PUF60 Poly(U)-binding-splicing factor PUF60, Sus scrofa

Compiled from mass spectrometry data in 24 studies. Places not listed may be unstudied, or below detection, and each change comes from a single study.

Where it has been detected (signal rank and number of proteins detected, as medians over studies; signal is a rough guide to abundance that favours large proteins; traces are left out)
* endometrium  #420 of 5100 (1 study)
* pancreatic ductal organoids  #690 of 8300 (1 study)
* IPEC-J2 cells  #360 of 2000 (1 study)
* IPEC-J2 cells (Sus scrofa with Salmonella enterica)  #440 of 2100 (1 study)
* peripheral blood mononuclear cells  #530 of 2800 (1 study)
* anterior pituitary cells  #820 of 6400 (1 study)
* granulosa cells  #640 of 3700 (2 studies, 260 to 1000)
* airway leukocytes  #520 of 2400 (1 study)
* jejunum (Sus scrofa domesticus with Porcine epidemic diarrhea virus)  #470 of 1300 (1 study)
* breast  #640 of 2200 (1 study)
* jejunum  #500 of 1300 (1 study)
* lung  #960 of 4200 (2 studies, 640 to 1300)
* pancreas  #1300 of 6500 (2 studies, 1000 to 1500)
* longissimus dorsi muscle  #1200 of 5100 (1 study)
* lung lower lobe  #980 of 3200 (1 study)
* pituitary gland  #1400 of 6400 (1 study)
* liver  #1400 of 5600 (1 study)
* lung upper lobe  #1000 of 2900 (1 study)
* artery  #940 of 2100 (1 study)
* jejunum  #1200 of 3500 (1 study)
* cerebral cortex  #1500 of 4600 (1 study)
* lung  #1600 of 4600 (1 study)
* kidney  #1400 of 3300 (1 study)
* cecum  #1500 of 3500 (1 study)
* caudate nucleus  #1800 of 5100 (1 study)
* proximal colon  #1500 of 3500 (1 study)
* stomach pylorus  #1500 of 3000 (1 study)
* ileum  #1800 of 3300 (1 study)
* heart  #1600 of 2400 (1 study)
* skeletal muscle  #1900 of 3000 (1 study)
* duodenum  #2100 of 3500 (1 study)
* heart left ventricle  #2300 of 3500 (1 study)

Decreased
* 6 months vs 0 months old, large-body Lijiang pigs [longissimus dorsi muscle of large-body Lijiang pigs]: 1.9× (n=3)